## Mycobacterium marinum rplJ, Large ribosomal subunit protein uL10

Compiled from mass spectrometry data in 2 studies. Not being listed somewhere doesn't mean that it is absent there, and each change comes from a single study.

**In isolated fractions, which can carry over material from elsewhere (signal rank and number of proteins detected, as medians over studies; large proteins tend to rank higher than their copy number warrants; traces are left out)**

cultured cells, cell surface  no. 92 of 1500 (1 study)
cultured cells, culture medium  no. 160 of 1800 (1 study)

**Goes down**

surface-associated protein fraction (Genapol X-080 extract) of Mycobacterium marinum cultures | pecA deletion vs wild type | 2.9× (n=3)
surface-associated protein fraction (Genapol X-080 extract) of Mycobacterium marinum cultures | pecA/pecB/pecC triple frameshift mutant vs wild type | 2.4× (n=3)